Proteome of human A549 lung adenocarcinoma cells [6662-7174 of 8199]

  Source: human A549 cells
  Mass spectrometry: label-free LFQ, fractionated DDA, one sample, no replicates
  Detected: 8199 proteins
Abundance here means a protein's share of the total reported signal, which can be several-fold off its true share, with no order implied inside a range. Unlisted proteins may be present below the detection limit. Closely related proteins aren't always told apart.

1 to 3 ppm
  A0A2R8Y611
  A8K6D4 (NAD kinase)
  ABCA3 [Q99758]
  ABCA5 [Q8WWZ7]
  ABCD1 [P33897]
  ABCD4 [O14678]
  ABITRAM [Q9NX38]
  ABTB2 [Q8N961]
  ACBD4 [Q8NC06]
  ACTMAP [Q5BKX5]
  ACTR6 [Q9GZN1]
  ADCK5 [Q3MIX3]
  AEBP2 [Q6ZN18]
  AFF1 [P51825]
  AGAP1 [E7EUN2]
  AGGF1 [Q8N302]
  AIRIM [Q9NX04]
  AK5 [Q9Y6K8]
  AKAP11 [Q9UKA4]
  ALAS1 [P13196]
  ALKBH3 [Q96Q83]
  ALKBH4 [Q9NXW9]
  AMD1 [P17707]
  AMIGO2 [Q86SJ2]
  AMN1 [Q8IY45]
  ANKRD10 [Q9NXR5]
  ANKRD40 [Q6AI12]
  ANKRD46 [Q86W74]
  AP5M1 [Q9H0R1]
  AP5S1 [Q9NUS5]
  ARHGAP11A [Q6P4F7]
  ARHGAP39 [Q9C0H5]
  ARL13B [Q3SXY8]
  ARL6IP6 [Q8N6S5]
  ARSD [P51689]
  ASB6 [Q9NWX5]
  ATAT1 [Q5SQI0]
  ATP11B [Q9Y2G3]
  ATP2A3 [Q93084]
  B2R959 (cDNA, FLJ94229, highly similar to Homo sapiens heterogeneous nuclear ribonucleoprotein L (HNRPL),mRNA)
  B3KMG8 (cDNA FLJ10953 fis, clone PLACE1000380, highly similar to Zinc finger CCCH domain-containing protein 13)
  B4DET1 (DNA-directed RNA polymerase)
  B4DUI8 (cDNA FLJ52761, highly similar to Actin, aortic smooth muscle)
  B4GAT1 [O43505]
  BANP [B4DE54]
  BAP1 [Q92560]
  BARD1 [Q99728]
  BBLN [Q9BUW7]
  BCKDK [O14874]
  BCL2L2 [Q92843]
  BCLAF3 [A2AJT9]
  BCOR [Q6W2J9]
  BCORL1 [Q5H9F3]
  BDP1 [A6H8Y1]
  BICRA [Q9NZM4]
  BLTP3A [Q6BDS2]
  BRIP1 [Q9BX63]
  BRMS1 [Q9HCU9]
  BTBD2 [Q9BX70]
  BUB1 [O43683]
  C10orf12 [A0PJI9]
  C19orf12 [Q9NSK7]
  C1GALT1C1 [Q96EU7]
  C1orf52 [Q8N6N3]
  C7orf25 [Q9BPX7]
  CA5B [Q9Y2D0]
  CABLES1 [Q8TDN4]
  CAMKK2 [Q96RR4]
  CARS1 [P49589]
  CASP10 [Q92851]
  CC2D2A [Q9P2K1]
  CCDC32 [Q9BV29]
  CCDC61 [Q9Y6R9]
  CCNL2 [Q96S94]
  CCNYL1 [Q8N7R7]
  CD274 [Q9NZQ7]
  CDAN1 [Q8IWY9]
  CDC25C [P30307]
  CDC42EP3 [Q9UKI2]
  CDCA7L [Q96GN5]
  CDH4 [P55283]
  CDR2 [Q01850]
  CENPN [Q96H22]
  CENPQ [Q7L2Z9]
  CEP128 [Q6ZU80]
  CEP20 [Q96NB1]
  CEP63 [Q96MT8]
  CEP83 [Q9Y592]
  CFH [P08603]
  CGREF1 [Q99674]
  CHCHD10 [Q8WYQ3]
  CHMP4C [Q96CF2]
  CHSY1 [Q86X52]
  CINP [Q9BW66]
  CIR1 [Q86X95]
  CKAP2L [Q8IYA6]
  CLDN3 [O15551]
  CLN3 [Q13286]
  CLOCK [O15516]
  CMTM4 [Q8IZR5]
  CNEP1R1 [Q8N9A8]
  CNST [Q6PJW8]
  COA1 [Q9GZY4]
  COBLL1 [A0A0X1KG75]
  COL4A1 [P02462]
  COL4A2 [P08572]
  COL5A1 [P20908]
  COPZ2 [Q9P299]
  COQ4 [Q9Y3A0]
  COX18 [Q8N8Q8]
  CPEB4 [Q17RY0]
  CPTP [Q5TA50]
  CRTC2 [Q53ET0]
  CSNK1G1 [Q9HCP0]
  CSNK1G2 [P78368]
  CTDNEP1 [O95476]
  CTSH [P09668]
  CYLD [Q9NQC7]
  CYTH1 [Q15438]
  DCBLD1 [Q8N8Z6]
  DCLK2 [Q8N568]
  DDX60 [Q8IY21]
  DENND4B [O75064]
  DENND5A [Q6IQ26]
  DESI2 [Q9BSY9]
  DGKZ [Q13574]
  DNA2 [P51530]
  DSTYK [Q6XUX3]
  DTD2 [Q96FN9]
  DTWD1 [Q8N5C7]
  DXO [O77932]
  DYM [Q7RTS9]
  DYNC1I1 [O14576]
  DYNC2LI1 [Q8TCX1]
  EGF [P01133]
  EIF2AK3 [Q9NZJ5]
  ELF2 [B7Z720]
  EPG5 [Q9HCE0]
  ERCC6 [Q03468]
  ERCC8 [Q13216]
  ESPL1 [Q14674]
  ESS2 [Q96DF8]
  ETV6 [P41212]
  EVL [Q9UI08]
  FA2H [Q7L5A8]
  FAM117B [Q6P1L5]
  FAM161A [Q3B820]
  FAM171A1 [Q5VUB5]
  FAM219A [Q8IW50]
  FAM241A [Q8N8J7]
  FAM76B [Q5HYJ3]
  FASTKD3 [Q14CZ7]
  FBRS [Q9HAH7]
  FBXL12 [Q9NXK8]
  FBXL19 [Q6PCT2]
  FBXO17 [Q96EF6]
  FBXO45 [P0C2W1]
  FBXW8 [Q8N3Y1]
  FGD1 [P98174]
  FIRRM [Q9NSG2]
  FITM2 [Q8N6M3]
  FIZ1 [Q96SL8]
  FKRP [Q9H9S5]
  FMN2 [Q9NZ56]
  FOXJ2 [Q9P0K8]
  FOXRED2 [Q8IWF2]
  FURIN [P09958]
  GDAP2 [Q9NXN4]
  GET1 [O00258]
  GID4 [Q8IVV7]
  GLIPR1 [P48060]
  GLIS3 [Q8NEA6]
  GLMP [Q8WWB7]
  GLRX2 [Q9NS18]
  GMEB1 [Q9Y692]
  GMEB2 [Q9UKD1]
  GNB5 [O14775]
  GORASP1 [Q9BQQ3]
  GPBP1 [Q86WP2]
  GPR108 [Q9NPR9]
  GPR37 [O15354]
  GPRIN1 [Q7Z2K8]
  GPRIN3 [Q6ZVF9]
  GRB14 [Q14449]
  GSTCD [Q8NEC7]
  GTF2H5 [Q6ZYL4]
  GTF3A [Q92664]
  HEL-S-31 [V9HWH3]
  HELB [Q8NG08]
  HERPUD1 [Q15011]
  HPDL [Q96IR7]
  HSD3B7 [Q9H2F3]
  HSPBAP1 [Q96EW2]
  HYKK [A2RU49]
  IFT43 [Q96FT9]
  IFT56 [A0AVF1]
  ING3 [Q9NXR8]
  INO80B [Q9C086]
  INO80C [Q6PI98]
  INPP5A [Q14642]
  INSR [P06213]
  ITGA11 [Q9UKX5]
  ITGB2 [D3DSM0]
  JADE1 [Q6IE81]
  JADE2 [Q9NQC1]
  JAG1 [P78504]
  JAM3 [Q9BX67]
  JUN [P05412]
  KAT5 [Q92993]
  KAT6A [Q92794]
  KBTBD2 [Q8IY47]
  KCNK1 [O00180]
  KCNN4 [O15554]
  KCTD18 [Q6PI47]
  KDM3A [Q9Y4C1]
  KIAA0753 [Q2KHM9]
  KIAA0930 [Q6ICG6]
  KIAA1191 [Q96A73]
  KIF7 [Q2M1P5]
  KLF13 [Q9Y2Y9]
  KLF16 [Q9BXK1]
  KLHDC2 [Q9Y2U9]
  KMT5A [Q9NQR1]
  KPTN [Q9Y664]
  KRT77 [Q7Z794]
  LAMA3 [Q16787]
  LIAS [O43766]
  LIMD2 [Q9BT23]
  LIMK1 [P53667]
  LIN54 [Q6MZP7]
  LIN9 [Q5TKA1]
  LMBR1 [Q8WVP7]
  LMF1 [Q96S06]
  LONRF2 [Q1L5Z9]
  LRG1 [P02750]
  LRP10 [Q7Z4F1]
  LTBP3 [Q9NS15]
  LYRM1 [O43325]
  LZTR1 [Q8N653]
  LZTS2 [Q9BRK4]
  MACO1 [Q8N5G2]
  MAFG [O15525]
  MAGED4 [Q96JG8]
  MANEA [Q5SRI9]
  MAP3K6 [O95382]
  MAST2 [Q6P0Q8]
  MBNL2 [Q5VZF2]
  MCAM [P43121]
  MCL1 [Q07820]
  MCM10 [Q7L590]
  MCOLN1 [Q9GZU1]
  MED10 [Q9BTT4]
  MED13 [Q9UHV7]
  MED7 [O43513]
  MEGF8 [Q7Z7M0]
  METTL8 [Q9H825]
  METTL9 [Q9H1A3]
  MEX3C [Q5U5Q3]
  MFSD1 [Q9H3U5]
  MFSD5 [Q6N075]
  MFSD6 [Q6ZSS7]
  MIGA1 [Q8NAN2]
  MKRN1 [Q9UHC7]
  MLXIP [Q9HAP2]
  MMACHC [Q9Y4U1]
  MMADHC [Q9H3L0]
  MND1 [Q9BWT6]
  MPLKIP [Q8TAP9]
  MST1R [Q04912]
  MTRF1 [O75570]
  MYORG [Q6NSJ0]
  NAA40 [Q86UY6]
  NAV2 [Q8IVL1]
  NBR1 [Q14596]
  NDFIP1 [Q9BT67]
  NDRG2 [Q9UN36]
  NDST1 [P52848]
  NEK3 [P51956]
  NEXN [Q0ZGT2]
  NFATC3 [Q12968]
  NFKBIE [O00221]
  NR1H2 [P55055]
  NRBF2 [Q96F24]
  NTAQ1 [Q96HA8]
  OBI1 [Q5W0B1]
  OGFRL1 [Q5TC84]
  ORAI1 [Q96D31]
  ORC6 [Q9Y5N6]
  OSBPL1A [Q9BXW6]
  OSBPL2 [Q9H1P3]
  P4HTM [Q9NXG6]
  PAFAH2 [Q99487]
  PARP12 [Q9H0J9]
  PARS2 [Q7L3T8]
  PBX1 [P40424]
  PCGF1 [Q9BSM1]
  PCOLN3 [D3DX81]
  PDE8B [O95263]
  PDZK1/PDZK1P1 [Q5T2W1]
  PER1 [O15534]
  PGAP4 [Q9BRR3]
  PGLYRP1 [O75594]
  PHACTR2 [O75167]
  PHLDA3 [Q9Y5J5]
  PI4K2B [Q8TCG2]
  PIGB [Q92521]
  PIGH [Q14442]
  PIGN [O95427]
  PIGU [Q9H490]
  PIGX [Q8TBF5]
  PITPNM2 [Q9BZ72]
  PKIG [Q9Y2B9]
  PKNOX1 [P55347]
  PLAAT3 [P53816]
  PLAU [P00749]
  PLEKHA2 [Q9HB19]
  PLEKHF2 [Q9H8W4]
  PLEKHM2 [Q8IWE5]
  PLSCR3 [Q9NRY6]
  PLSCR4 [Q9NRQ2]
  PLXNB1 [O43157]
  POLR3G [O15318]
  POLR3H [Q9Y535]
  POLR3K [Q9Y2Y1]
  PPP1R3D [O95685]
  PPP3CC [P48454]
  PRDM10 [Q9NQV6]
  PREX1 [Q8TCU6]
  PRKAR2B [P31323]
  PRKCZ [Q05513]
  PRKD3 [O94806]
  PROSER3 [A0A2R8Y8D9]
  PRPF40B [Q6NWY9]
  PRR11 [Q96HE9]
  PRR14L [Q5THK1]
  PRXL2B [Q8TBF2]
  PTCD2 [Q8WV60]
  PTOV1 [Q86YD1]
  PTPN13 [Q12923]
  PXK [Q7Z7A4]
  PXMP4 [Q9Y6I8]
  Q9NRL6 (dual-specificity kinase)
  RAB15 [P59190]
  RAB28 [P51157]
  RAB3IL1 [Q8TBN0]
  RAD51AP1 [Q96B01]
  RAD51C [O43502]
  RANGRF [Q9HD47]
  RAPGEF1 [Q13905]
  RAPGEF2 [A0A2R8YGD3]
  RAVER2 [Q9HCJ3]
  RBFA [Q8N0V3]
  RCOR3 [Q9P2K3]
  RGL2 [O15211]
  RGS19 [P49795]
  RHOC [P08134]
  RIOK3 [O14730]
  RMI2 [Q96E14]
  RND3 [P61587]
  RNF139 [Q8WU17]
  RNF169 [Q8NCN4]
  RNF220 [Q5VTB9]
  RNF5 [Q99942]
  ROBO1 [Q9Y6N7]
  RREB1 [Q92766]
  RRN3 [Q9NYV6]
  RTL8C/RTL8A/RTL8B [A6ZKI3]
  RUSC2 [Q8N2Y8]
  RYBP [Q8N488]
  SAPCD2 [Q86UD0]
  SARAF [Q96BY9]
  SAV1 [Q9H4B6]
  SCAI [Q8N9R8]
  SCAPER [Q9BY12]
  SEC14L2 [O76054]
  SEC61A2 [Q9H9S3]
  SEC61G [P60059]
  SELENOH [Q8IZQ5]
  SENP6 [Q9GZR1]
  SETMAR [Q53H47]
  SFMBT1 [Q9UHJ3]
  SFR1 [Q86XK3]
  SGMS1 [Q86VZ5]
  SH2D3A [Q9BRG2]
  SH3BGRL2 [Q9UJC5]
  SH3RF1 [Q7Z6J0]
  SINHCAF [Q9NP50]
  SLC15A4 [Q8N697]
  SLC19A3 [Q9BZV2]
  SLC20A2 [Q08357]
  SLC22A5 [O76082]
  SLC25A29 [Q8N8R3]
  SLC25A44 [Q96H78]
  SLC35A3/MFSD14A [Q9Y2D2]
  SLC38A7 [Q9NVC3]
  SLC41A3 [Q96GZ6]
  SLC44A2 [A0A088QF11]
  SLC7A7 [Q9UM01]
  SLCO3A1 [Q9UIG8]
  SMPD2 [O60906]
  SMPDL3A [Q92484]
  SMTN [A0A087WVP4]
  SNX11 [Q9Y5W9]
  SNX13 [Q9Y5W8]
  SNX16 [P57768]
  SNX19 [Q92543]
  SPG11 [Q96JI7]
  SPICE1 [Q8N0Z3]
  SPIRE1 [Q08AE8]
  SPRED2 [Q7Z698]
  SRD5A3 [Q9H8P0]
  SREBF1 [P36956]
  SREK1IP1 [Q8N9Q2]
  STK25 [O00506]
  STX1A [Q16623]
  STYX [Q8WUJ0]
  SUMF1 [Q8NBK3]
  SYBU [Q9NX95]
  TAF12 [Q16514]
  TAFAZZIN [Q16635]
  TAPT1 [Q6NXT6]
  TBP/TBPL2 [P20226]
  TCEAL1 [Q15170]
  TCF7L2 [Q9NQB0]
  TCHH [Q07283]
  TCTN3 [Q6NUS6]
  TEAD4 [Q15561]
  TECPR2 [O15040]
  TERF1 [P54274]
  TFAP2C [Q92754]
  TFE3 [P19532]
  TFPT [P0C1Z6]
  TGFBR1 [P36897]
  TICRR [Q7Z2Z1]
  TLCD4 [Q96MV1]
  TM7SF2 [O76062]
  TM7SF3 [Q9NS93]
  TMEM120B [A0PK00]
  TMEM126B [Q8IUX1]
  TMEM131 [Q92545]
  TMEM161B [Q8NDZ6]
  TMEM168 [Q9H0V1]
  TMEM177 [Q53S58]
  TMEM181 [Q9P2C4]
  TMEM185B/TMEM185A [Q9H7F4]
  TMEM208 [Q9BTX3]
  TMEM38B [Q9NVV0]
  TMEM68 [Q96MH6]
  TMEM94 [Q12767]
  TMPPE [Q6ZT21]
  TNIP2 [Q8NFZ5]
  TNNC1 [P63316]
  TNRC18 [O15417]
  TRAF4 [Q9BUZ4]
  TRAM2 [Q15035]
  TRAPPC2/TRAPPC2B [P0DI81]
  TRAPPC6A [O75865]
  TRIM41 [Q8WV44]
  TRIQK [Q629K1]
  TRMT13 [Q9NUP7]
  TRPM7 [Q96QT4]
  TSPAN9 [O75954]
  TTC7A [Q9ULT0]
  TTYH3 [Q9C0H2]
  TUBA1A [Q71U36]
  TUBB8 [Q3ZCM7]
  TWNK [Q96RR1]
  TXNDC11 [Q6PKC3]
  TYK2 [P29597]
  TYRO3 [Q06418]
  UBE2L6 [O14933]
  UBOX5 [O94941]
  UBXN8 [O00124]
  UCK1 [Q9HA47]
  ULK3 [Q6PHR2]
  UPRT [Q96BW1]
  UQCC6 [Q69YU5]
  USP1 [O94782]
  USP42 [Q9H9J4]
  UVRAG [Q9P2Y5]
  VCPKMT [Q9H867]
  VPS37B [Q9H9H4]
  VPS37C [A5D8V6]
  VSIR [Q9H7M9]
  WASH6P [Q9NQA3]
  WDR20 [Q8TBZ3]
  WDR24 [Q96S15]
  WDR41 [D6RB94]
  WDTC1 [Q8N5D0]
  ZBED6 [P86452]
  ZBTB1 [Q9Y2K1]
  ZBTB11 [O95625]
  ZBTB9 [Q96C00]
  ZC3H12A [Q5D1E8]
  ZCCHC7 [Q8N3Z6]
  ZCRB1 [Q8TBF4]
  ZDHHC20 [Q5W0Z9]
  ZFTRAF1 [P0DTL6]
  ZFYVE21 [Q9BQ24]
  ZFYVE9 [O95405]
  ZKSCAN8 [Q15776]
  ZMYM1 [Q5SVZ6]
  ZNF131 [P52739]
  ZNF316 [A6NFI3]
  ZNF385A [Q96PM9]
  ZNF503 [Q96F45]
  ZNF512B [Q96KM6]
  ZNF524 [Q96C55]
  ZNF595/ZNF519 [Q8IYB9]
  ZNF770 [Q6IQ21]
  ZNF836 [Q6ZNA1]
  ZNHIT1 [O43257]
  ZSWIM8 [A7E2V4]